## Adgrl3 – Adhesion G protein-coupled receptor L3 in Mus musculus

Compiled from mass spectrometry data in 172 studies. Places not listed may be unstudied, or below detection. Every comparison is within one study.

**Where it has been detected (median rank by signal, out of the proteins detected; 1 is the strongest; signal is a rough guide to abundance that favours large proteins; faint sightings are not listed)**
• thalamus — #1400 of 8800 (1 study)
• cerebrospinal fluid — #810 of 1900 (3 studies, 770 to 850)
• prefrontal cortex — #1400 of 5600 (4 studies, 660 to 1700)
• medial prefrontal cortex — #1000 of 2400 (1 study)
• cerebral cortex — #1600 of 5600 (12 studies, middle half 1100 to 2000)
• brain — #1700 of 5600 (37 studies, middle half 1400 to 2100)
• cortex — #1700 of 5400 (2 studies, 1200 to 2300)
• brainstem — #1700 of 5000 (2 studies, 1200 to 2100)
• striatum — #1800 of 5700 (7 studies, 1100 to 3500)
• hypothalamus — #2000 of 6300 (5 studies, 1700 to 2600)
• cerebellum — #1900 of 5700 (8 studies, middle half 1500 to 2300)
• cortical neurons — #2000 of 6000 (5 studies, 1500 to 2500)
• frontal cortex — #1900 of 5400 (2 studies, 1700 to 2200)
• cultured hippocampal neurons — #1800 of 4400 (1 study)
• olfactory bulb — #1700 of 3600 (3 studies, 1100 to 1700)
• hippocampus — #1900 of 4500 (33 studies, middle half 1600 to 2300)
• hippocampal graft (Homo sapiens with Mus musculus) — #2700 of 7600 (1 study)
• corpus callosum — #2200 of 5100 (2 studies, 1800 to 2700)
• KP-1 cells — #1900 of 3600 (1 study)
• motor cortex — #1400 of 2100 (1 study)
• dentate gyrus — #2200 of 3800 (2 studies, 1300 to 3100)
• liver sinusoidal endothelial cells — #2800 of 6500 (1 study)
• hippocampal neurons — #3000 of 7300 (2 studies, 2400 to 3700)
• neural retina — #2800 of 6200 (2 studies, 2600 to 3000)
• cortico-hippocampal neurons — #2200 of 3800 (1 study)
• primary neurons — #3500 of 9200 (1 study)
• ventral tegmental area — #2300 of 3200 (1 study)
• spinal cord — #2900 of 5300 (2 studies, 2300 to 3600)
• spinal cord stem cell cultures — #3600 of 7700 (1 study)
• retina — #3200 of 6100 (5 studies, 2500 to 3700)
• MIN6 cells — #3900 of 8300 (1 study)
• neural stem cells — #2800 of 4000 (1 study)
• dorsal root ganglion — #4100 of 8800 (2 studies, 3700 to 4600)
• liver — #4700 of 11000 (1 study)
• embryonic fibroblasts — #4100 of 7700 (5 studies, 3700 to 5000)
• kidney glomerulus — #4500 of 8800 (1 study)
• kidney — #5200 of 11000 (1 study)
• pancreatic cancer cells — #4400 of 7100 (1 study)
• forebrain — #4700 of 7600 (1 study)
• lung — #5000 of 7900 (5 studies, 2500 to 5500)
• glomeruli — #6800 of 9700 (1 study)

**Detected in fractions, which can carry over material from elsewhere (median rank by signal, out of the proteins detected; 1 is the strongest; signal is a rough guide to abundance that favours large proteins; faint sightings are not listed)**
• brain, membranes — #320 of 4300 (2 studies, 300 to 350)
• forebrain, integral membranes — #270 of 1900 (1 study)
• cerebral cortex, synaptoneurosomes — #760 of 8600 (1 study)
• brain, extracellular vesicles — #540 of 2100 (1 study)
• hippocampus, FACS-sorted mossy fiber synaptosomes — #620 of 2400 (1 study)
• hippocampus, synaptic membranes — #780 of 2900 (1 study)
• brain, synaptic vesicles — #850 of 3100 (1 study)
• prefrontal cortex, synaptic membranes — #880 of 3100 (1 study)
• striatum, synaptosomes — #1400 of 7800 (1 study)
• cerebral cortex, synaptosomes — #1400 of 6400 (2 studies, 730 to 2100)
• hippocampus, synaptosomes — #1300 of 5000 (3 studies, 820 to 2300)

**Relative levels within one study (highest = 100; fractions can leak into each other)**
• brain 100, kidney 17, liver 14
• brain 100, liver 30, kidney 24
• brain 100, lung 22
• dorsal spinal cord 100, dorsal root ganglion 39

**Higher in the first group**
• Zbed6 knockout vs wild type, in C2C12 mouse myoblast cells: 1.6-fold
• pexidartinib (PLX3397) microglia depletion vs untreated control, in cerebrospinal fluid of 3-month-old C57BL/6J mice: 1.7-fold (n=9)
• APP NL-G-F knock-in vs wild type, 12 months old, in CD11b-positive microglia isolated from cerebrum of mice: quantified only in APP-KI 12 mo (n=3)
• E15.5 vs E14, in neocortex lysate of CD-1 mice: 5-fold (n=3)
• P0 vs E17, in neocortex lysate of CD-1 mice: 1.9-fold (n=3)
• E17 vs E15.5, in polysome fraction from neocortex of CD-1 mice: 2.5-fold (n=3)

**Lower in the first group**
• trametinib plus nintedanib (3 days) vs untreated, in secreted proteins in concentrated culture supernatant of mouse 9091 pancreatic cancer cells: 2.5-fold (n=3)
• trametinib plus nintedanib (7 days) vs untreated, in secreted proteins in concentrated culture supernatant of mouse 9091 pancreatic cancer cells: 2.9-fold (n=3)
• Slc33a1 knockout with empty vector vs Slc33a1 cDNA add-back, in Slc33a1 knockout KPK mouse lung cancer cells: 1.5-fold (n=3)
• bleomycin-induced fibrosis at day 28 vs healthy day 0, in lung tissue of mice: 1.6-fold (n=4)
• bleomycin (21 days) vs PBS, in wild type, in lung of adult C57BL/6J mice: 1.4-fold (n=3)
• BB94 vs DMSO, in conditioned medium of cultured pancreatic cancer cells derived from KPCP mouse tumors: quantified only in DMSO (n=3)

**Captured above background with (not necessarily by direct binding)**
• photosensitizer compound 2 vs control compound, in cerebellum homogenates of 5-week-old mice: quantified only in photosensitizer (n=3)
• light irradiation (50 mA) vs 0 mA, in biotin-labeled proteins enriched from mouse cerebellum after in vivo photo-proximity labeling with GRID2 nanobody Nb381-DBF and labeling reagent 2: 3-fold (n=2)
• light irradiation (100 mA) vs no light, in biotin-labeled proteins enriched from mouse cerebellum after in vivo photo-proximity labeling with GRID2 nanobody Nb381-DBF and labeling reagent 3 (Hyd-PEG4-dBt): 3.8-fold (n=2)
• light irradiation (50 mA) vs no light, in biotin-labeled proteins enriched from mouse cerebellum after in vivo photo-proximity labeling with GRID2 nanobody Nb381-DBF and labeling reagent 3 (Hyd-PEG4-dBt): 2.8-fold (n=2)
• anti-IgLON5 antibody-induced IgLON5 cluster proximity labeling vs control IgG labeling, in primary hippocampal neurons from wild-type neonatal mice cultured to DIV12, biotinylated by antibody-guided proximity labeling: 6.8-fold (n=4)

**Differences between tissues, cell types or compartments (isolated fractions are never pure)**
• brain capillary fraction vs whole brain lysate, in Mus musculus: 3.5-fold lower (n=4)
• isolated brain endothelial cells vs full brain tissue, in Mus musculus: 34-fold lower (n=4)
• cerebellum vs hippocampus, males, in Mus musculus synaptic membranes: 2.2-fold lower (n=4)
• dorsal spinal cord vs dorsal root ganglia, in Mus musculus: 2.6-fold higher (n=6)
• hippocampus vs cerebral cortex, in Mus musculus: 1.6-fold lower (n=16)
• kidney vs brain, in Mus musculus: 6.1-fold lower (n=2)
• kidney vs brain, in Mus musculus: 4.2-fold lower (n=2)
• liver vs brain, in Mus musculus: 6.9-fold lower (n=2)
• liver vs brain, in Mus musculus: 3.4-fold lower (n=2)
• lung vs liver, ZT7, in Mus musculus nuclear extract: quantified only in Lung ZT7 (n=3)
• lung vs liver, ZT10, in Mus musculus nuclear extract: quantified only in Lung ZT10 (n=3)

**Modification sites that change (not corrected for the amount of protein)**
• S1222 phosphorylation (Q80TS3): high KCl (56 mM, 5 min) vs low KCl (5.6 mM, 5 min), in cultured hippocampal neurons from mouse embryos (DIV21): 2-fold higher (n=4)
• S1226 phosphorylation (Q80TS3): pilocarpine-induced status epilepticus vs mock treatment, both 4 h after, diazepam given to both, in hippocampus of adult male C57BL/6N mice: 1.3-fold lower (n=4)
• S1449 phosphorylation (Q80TS3): high KCl (56 mM, 5 min) vs low KCl (5.6 mM, 5 min), in cultured hippocampal neurons from mouse embryos (DIV21): 1.5-fold lower (n=4)
• S1485 phosphorylation (Q80TS3): full-length Fgfr2 overexpression vs GFP, in mouse NMuMG mammary epithelial cells stably expressing the indicated construct: 1.7-fold higher (n=4)
• S1485 phosphorylation (Q80TS3): Fgfr2 lacking exon 18 overexpression vs GFP, in mouse NMuMG mammary epithelial cells stably expressing the indicated construct: 1.7-fold higher (n=4)
• S1522 phosphorylation (Q80TS3): pilocarpine-induced status epilepticus vs mock treatment, both 4 h after, diazepam given to both, in hippocampus of adult male C57BL/6N mice: 1.3-fold lower (n=4)
• T1230 phosphorylation (Q80TS3): high KCl (56 mM, 5 min) vs low KCl (5.6 mM, 5 min), in cultured hippocampal neurons from mouse embryos (DIV21): 1.7-fold lower (n=4)
• Y1339 phosphotyrosine (Q80TS3): Fgfr2 lacking exon 18 vs full-length Fgfr2, in mouse NMuMG mammary epithelial cells stably expressing the indicated construct: 1.7-fold higher (n=3)
• Y1482 phosphotyrosine (Q80TS3): Fgfr2 lacking exon 18 vs full-length Fgfr2, in mouse NMuMG mammary epithelial cells stably expressing the indicated construct: 1.9-fold higher (n=3)
• Y1502 phosphotyrosine (Q80TS3): Fgfr2 lacking exon 18 vs full-length Fgfr2, in mouse NMuMG mammary epithelial cells stably expressing the indicated construct: 1.9-fold higher (n=3)